# Proteins in large extracellular vesicles from domestic pig seminal plasma (high farrowing-rate boars) (rows 1–242 of 1698)

Seminal plasma carries a mixed population of extracellular vesicles that can interact with sperm and may influence fertility. Here, large vesicles were isolated by size exclusion chromatography from pooled seminal plasma of artificial-insemination boars with a high farrowing rate, the proportion of inseminated sows that give birth. The proteins were identified and quantified by label-free data-independent mass spectrometry.

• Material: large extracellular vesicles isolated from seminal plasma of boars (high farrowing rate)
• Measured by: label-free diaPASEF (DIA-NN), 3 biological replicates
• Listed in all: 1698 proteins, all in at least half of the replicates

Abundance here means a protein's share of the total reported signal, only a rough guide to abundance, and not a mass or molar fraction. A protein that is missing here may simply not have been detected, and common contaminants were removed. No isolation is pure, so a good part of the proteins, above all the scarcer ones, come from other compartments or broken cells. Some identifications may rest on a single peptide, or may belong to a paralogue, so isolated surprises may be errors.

1. LOC396905 Acrosin inhibitor; 7.2%
2. FN1 Fibronectin; 6.6%
3. ACTA1; 6.1%
4. AWN Sperm associated AWN protein; 3.5%
5. SPMI Seminal plasma sperm motility inhibitor/spermadhesin AQN-3-like protein; 3.2%
6. AQN-1 AQN-1 protein; 2.8%
7. PSP-I Porcine seminal protein I; 2.7%
8. EZR Ezrin; 2.5%
9. BSP1 Binder of sperm 1; 2.4%
10. wga16 Heparin-binding protein WGA16; 2.3%
11. ACTA2; 1.3%
12. PSP-I; 1.3%
13. RAC1 small monomeric GTPase; 1.2%
14. ACTB Actin beta; 1%
15. NHERF1 Na(+)/H(+) exchange regulatory cofactor NHE-RF; 0.92%
16. BSG Basigin; 0.87%
17. PLS3 Plastin-3; 0.87%
18. DPP4 Dipeptidyl peptidase 4; 0.86%
19. ENPP3 Ectonucleotide pyrophosphatase/phosphodiesterase family member 3; 0.77%
20. BASP1 Brain abundant membrane attached signal protein 1; 0.75%
21. ZG16B Zymogen granule protein 16B; 0.72%
22. Q9TRP2 LOW MR zona pellucida binding protein; 0.67%
23. RDX Radixin; 0.61%
24. PEBP1 Phosphatidylethanolamine-binding protein 1; 0.59%
25. GGT1 Glutathione hydrolase; 0.59%
26. LCP1 Lymphocyte cytosolic protein 1; 0.59%
27. A0A8D1V548 Ubiquitin-like domain-containing protein; 0.59%
28. LOC100510917 Glutathione S-transferase; 0.51%
29. CYBRD1 Plasma membrane ascorbate-dependent reductase CYBRD1; 0.5%
30. LOC100526118 Glutathione S-transferase; 0.49%
31. MUC1 Mucin-1; 0.48%
32. FCGBP VWFD domain-containing protein; 0.48%
33. SOD1 Superoxide dismutase [Cu-Zn]; 0.46%
34. CD59 CD59 glycoprotein; 0.44%
35. GNAI3; 0.44%
36. PPIA Peptidyl-prolyl cis-trans isomerase; 0.44%
37. PLS1 Plastin 1; 0.43%
38. MAL2 Mal, T cell differentiation protein 2; 0.41%
39. RHOA; 0.38%
40. GP2 Glycoprotein 2; 0.37%
41. HEXB Beta-hexosaminidase; 0.35%
42. ENO1 phosphopyruvate hydratase; 0.35%
43. VAT1 Synaptic vesicle membrane protein VAT-1 homolog; 0.35%
44. GAPDH Glyceraldehyde-3-phosphate dehydrogenase; 0.34%
45. A0A4X1V0I8 Peptidase S1 domain-containing protein; 0.34%
46. ALDH1A1 Aldehyde dehydrogenase 1A1; 0.34%
47. Q9TRP3 LOW MR zona pellucida binding protein; 0.33%
48. CLIC1 Chloride intracellular channel protein; 0.32%
49. UBC Ubiquitin C; 0.32%
50. PRDX1 Peroxiredoxin-1; 0.29%
51. GLRX Glutaredoxin-1; 0.29%
52. GNA11; 0.28%
53. STXBP2 Syntaxin-binding protein 1; 0.28%
54. YWHAE 14-3-3 protein epsilon; 0.27%
55. CFL1 Cofilin 1; 0.27%
56. KRT18 Keratin 18; 0.26%
57. BAIAP2 BAR/IMD domain-containing adapter protein 2; 0.25%
58. PKM Pyruvate kinase; 0.25%
59. ALDOA Fructose-bisphosphate aldolase; 0.24%
60. ADGRF1 Adhesion G protein-coupled receptor F1; 0.24%
61. TAGLN2 Transgelin; 0.23%
62. CLIC4 Chloride intracellular channel protein; 0.23%
63. B2ZFN7 Actin; 0.22%
64. KRAS small monomeric GTPase; 0.22%
65. MFGE8 Milk fat globule EGF and factor V/VIII domain containing; 0.22%
66. HSPA1L; 0.22%
67. ELSPBP1 Epididymal sperm-binding protein 1; 0.21%
68. SLC26A3 Solute carrier family 26 member 3; 0.21%
69. PPIB Peptidyl-prolyl cis-trans isomerase; 0.2%
70. RAP1A small monomeric GTPase; 0.2%
71. PN-1 Glia-derived nexin; 0.19%
72. MSN Moesin; 0.18%
73. HSPA8 Heat shock protein family A (Hsp70) member 8; 0.18%
74. RHCG Ammonium transporter Rh type C; 0.18%
75. EEF1A; 0.18%
76. PHGDH D-3-phosphoglycerate dehydrogenase; 0.18%
77. GMDS GDP-mannose 4,6 dehydratase; 0.18%
78. PARK7 Parkinson disease protein 7 homolog; 0.17%
79. ALPL Alkaline phosphatase; 0.17%
80. MYO1B Unconventional myosin-Ib; 0.17%
81. MUC20 Mucin 20, cell surface associated; 0.17%
82. ALDH9A1 4-trimethylaminobutyraldehyde dehydrogenase; 0.17%
83. MME Neprilysin; 0.17%
84. MUC5B Mucin 5B, oligomeric mucus/gel-forming; 0.16%
85. TPM1 Tropomyosin alpha-4 chain; 0.16%
86. GPRC5C G protein-coupled receptor class C group 5 member C; 0.16%
87. CRIP1 Cysteine-rich protein 1; 0.16%
88. STX3 Syntaxin-3; 0.16%
89. MIF Macrophage migration inhibitory factor; 0.16%
90. ATOX1 Copper transport protein ATOX1; 0.16%
91. PRDX5 Peroxiredoxin-5; 0.15%
92. GNB1 Guanine nucleotide binding protein (G protein), beta polypeptide 1; 0.15%
93. LDHA L-lactate dehydrogenase; 0.15%
94. GDI1 Rab GDP dissociation inhibitor; 0.15%
95. IQCE IQ motif containing E; 0.15%, detected in 2 of 3
96. LOC110260665 IF rod domain-containing protein; 0.15%
97. EDIL3; 0.15%
98. NPC2 NPC intracellular cholesterol transporter 2; 0.14%
99. GDI2 Rab GDP dissociation inhibitor; 0.14%
100. PTI Pancreatic trypsin inhibitor; 0.14%
101. TPI1 Triosephosphate isomerase; 0.14%
102. PROS1 Vitamin K-dependent protein S; 0.14%
103. ANPEP Aminopeptidase; 0.14%
104. GLIPR2 Golgi-associated plant pathogenesis-related protein 1; 0.13%
105. GNAQ Guanine nucleotide-binding protein subunit alpha; 0.13%
106. ARF1 ADP ribosylation factor 1; 0.13%
107. LOC100739163 Glutathione S-transferase; 0.13%
108. EPS8 Epidermal growth factor receptor kinase substrate 8; 0.13%
109. SLC16A1 Monocarboxylate transporter 1; 0.13%
110. YWHAZ 14-3-3 protein zeta/delta; 0.13%
111. PCBD1 Pterin-4-alpha-carbinolamine dehydratase; 0.13%
112. ADAM7 ADAM metallopeptidase domain 7; 0.11%
113. MSMB Beta-microseminoprotein; 0.11%
114. LGALS3 Galectin; 0.11%
115. COL18A1 Collagen type XVIII alpha 1 chain; 0.11%
116. RAB11A Ras-related protein Rab-25; 0.11%
117. ZNF624 Zinc finger protein 624; 0.11%
118. TPM3 Tropomyosin alpha-4 chain; 0.11%
119. GSN Gelsolin; 0.11%
120. DBI Acyl-CoA-binding protein; 0.11%
121. THBS1 Thrombospondin-1; 0.1%
122. CDC42; 0.1%
123. FABP5 Fatty acid binding protein 5; 0.1%
124. PDCD6IP Programmed cell death 6-interacting protein; 0.1%
125. CLU Clusterin; 0.1%
126. PGK1; 0.098%
127. TEP1 Telomerase associated protein 1; 0.097%
128. RALA small monomeric GTPase; 0.097%
129. PLCB3 1-phosphatidylinositol 4,5-bisphosphate phosphodiesterase; 0.096%
130. STEAP4 Metalloreductase STEAP4; 0.094%
131. ITIH4 Inter-alpha-trypsin inhibitor heavy chain 4; 0.094%
132. AKR1A1 Aldo-keto reductase family 1 member A1; 0.092%
133. YWHAB Tyrosine 3-monooxygenase/tryptophan 5-monooxygenase activation protein, beta; 0.091%
134. HPRT1 Hypoxanthine phosphoribosyltransferase; 0.091%
135. SH3BGRL3 SH3 domain-binding glutamic acid-rich-like protein; 0.09%
136. ARHGDIA Rho GDP-dissociation inhibitor 1; 0.089%
137. ANXA5 Annexin; 0.089%
138. GPI; 0.089%
139. A0A480W191 1-phosphatidylinositol 4,5-bisphosphate phosphodiesterase; 0.088%
140. CALM1; 0.088%
141. WFDC10AL WAP four-disulfide core domain protein 10A; 0.088%
142. PRDX4 thioredoxin-dependent peroxiredoxin; 0.087%
143. CAPZB F-actin-capping protein subunit beta; 0.087%
144. S100A6 Protein S100; 0.087%
145. TRX1; 0.085%
146. LCN5 Lipocalin/cytosolic fatty-acid binding domain-containing protein; 0.085%
147. MDH1 Malate dehydrogenase 1; 0.085%
148. PRDX2 Peroxiredoxin-2; 0.084%
149. TMC5 Transmembrane channel-like protein; 0.083%
150. TF; 0.082%
151. PRSS8 Serine protease 8; 0.081%
152. ANXA2 Annexin; 0.081%
153. LTF Lactotransferrin; 0.079%
154. GLUL Glutamine synthetase; 0.079%
155. UBE2NL; 0.078%
156. LASP1 LIM and SH3 domain protein 1; 0.077%
157. CRYL1 Crystallin lambda 1; 0.077%
158. CLIC3 Chloride intracellular channel protein 3; 0.076%
159. NCSTN Nicastrin; 0.075%
160. A0A8D0WTZ8 Inactive ribonuclease-like protein 10; 0.075%
161. LOC100153094 glutathione transferase; 0.075%
162. CTSL Cathepsin L; 0.073%
163. AKR1B1 Aldo-keto reductase family 1 member B1; 0.072%
164. GNG12 Guanine nucleotide-binding protein subunit gamma; 0.072%
165. ACSL4 long-chain-fatty-acid--CoA ligase; 0.072%
166. GNAS Guanine nucleotide-binding protein G(s) subunit alpha; 0.072%
167. ANXA11 Annexin; 0.072%
168. CMPK1 UMP-CMP kinase; 0.071%
169. CKB Creatine kinase B-type; 0.071%
170. A0A4X1VDC5 Peroxiredoxin-6; 0.071%
171. PACSIN3 Protein kinase C and casein kinase substrate in neurons 3; 0.068%
172. PROCR Protein C receptor; 0.068%
173. SLC46A2 Solute carrier family 46 member 2; 0.068%
174. NEU1 Sialidase-1; 0.068%
175. PFN1 Profilin; 0.068%
176. CRB3 Crumbs cell polarity complex component 3; 0.067%
177. BCAT2; 0.066%
178. SCIN Scinderin; 0.066%
179. G6PD Glucose-6-phosphate 1-dehydrogenase; 0.066%
180. HSP70.2 Heat shock protein 70.2; 0.065%
181. VPS4A; 0.065%
182. CHMP2A Charged multivesicular body protein 2A; 0.065%
183. LDHB L-lactate dehydrogenase; 0.064%
184. DDT D-dopachrome decarboxylase; 0.064%
185. HSPA2; 0.064%
186. MUC5AC Mucin 5AC, oligomeric mucus/gel-forming; 0.063%
187. IQGAP1 Ras GTPase-activating-like protein IQGAP1; 0.063%
188. TMC4 Transmembrane channel-like protein; 0.063%
189. ALB Albumin; 0.063%
190. GNA14 Guanine nucleotide-binding protein subunit alpha; 0.061%
191. ACO1 Cytoplasmic aconitate hydratase; 0.061%
192. SLC44A2 Choline transporter-like protein; 0.059%
193. GSTO1 Glutathione S-transferase omega; 0.058%
194. CAPZA1 F-actin-capping protein subunit alpha-1; 0.058%
195. STOM Stomatin; 0.057%
196. PROM2 Prominin 2; 0.057%
197. LIN7C Protein lin-7 homolog; 0.056%
198. GARS1 Glycine--tRNA ligase; 0.056%
199. ABHD14B Putative protein-lysine deacylase ABHD14B; 0.056%
200. BANF1 Barrier-to-autointegration factor; 0.056%
201. ACE Angiotensin-converting enzyme; 0.056%
202. HRAS small monomeric GTPase; 0.055%
203. TMEM30A Cell cycle control protein; 0.055%
204. WDR1 WD repeat-containing protein 1; 0.055%
205. TNFRSF11A TNF receptor superfamily member 11a; 0.055%
206. NAGK N-acetyl-D-glucosamine kinase; 0.054%
207. VAMP3 Vesicle associated membrane protein 3; 0.053%
208. FOLR2 Folate receptor 2 (fetal); 0.053%
209. AHCYL1 Adenosylhomocysteinase; 0.053%
210. GALNT6 Polypeptide N-acetylgalactosaminyltransferase; 0.053%
211. IST1 IST1 homolog; 0.053%
212. RAP1B small monomeric GTPase; 0.053%
213. ANXA1 Annexin; 0.052%
214. HINT1 Histidine triad nucleotide binding protein 1; 0.052%
215. EPS8L2 Epidermal growth factor receptor kinase substrate 8-like protein 2; 0.052%
216. GNAI1 Guanine nucleotide-binding protein G(i) subunit alpha-1; 0.052%
217. RHOG Rho-related GTP-binding protein RhoG; 0.051%
218. PGM3 Phosphoacetylglucosamine mutase; 0.051%
219. DAB2 DAB adaptor protein 2; 0.051%
220. A0A8D0P3M8 Ectonucleotide pyrophosphatase/phosphodiesterase family member 3; 0.05%
221. ARL15; 0.05%
222. DEFB129 Beta-defensin; 0.049%
223. GPX4 Glutathione peroxidase; 0.049%
224. PPA1 inorganic diphosphatase; 0.049%
225. A0A8D1B855 Aquaporin-5; 0.048%
226. RAB7A Ras-related protein Rab-7a; 0.048%
227. CTSC Dipeptidyl peptidase 1; 0.047%
228. PDZK1IP1 PDZK1-interacting protein 1; 0.047%
229. PDZK1 Na(+)/H(+) exchange regulatory cofactor NHE-RF3; 0.047%
230. ITM2B Integral membrane protein 2; 0.047%
231. CDH1 Cadherin-1; 0.046%
232. A0A8D1B3M0 Actin, cytoplasmic 1; 0.046%
233. RHOC Protein phosphatase, Mg2+/Mn2+ dependent 1J; 0.046%
234. CTH; 0.045%
235. GIPC2 GIPC PDZ domain containing family member 2; 0.045%
236. CD2AP SH3 domain-containing kinase-binding protein 1; 0.045%
237. SYPL1 Synaptophysin like 1; 0.045%
238. LAP3 Cytosol aminopeptidase; 0.044%
239. RAB10; 0.044%
240. CTSB Cathepsin B; 0.043%
241. MYO1D Unconventional myosin-Id; 0.043%
242. PFN2 Profilin; 0.043%

Acrosin inhibitor, fibronectin, an actin (ACTA1) and the spermadhesins (AWN, AQN-1, PSP-I and the AQN-3-like protein) rank highest. The seminal plasma proteins among these may be soluble proteins that co-purify with or coat the vesicles. Below them are membrane-cytoskeleton linkers (ezrin, radixin, NHERF1, plastins), further actins and the vesicle-surface proteins basigin and CD59, consistent with membrane-derived vesicles.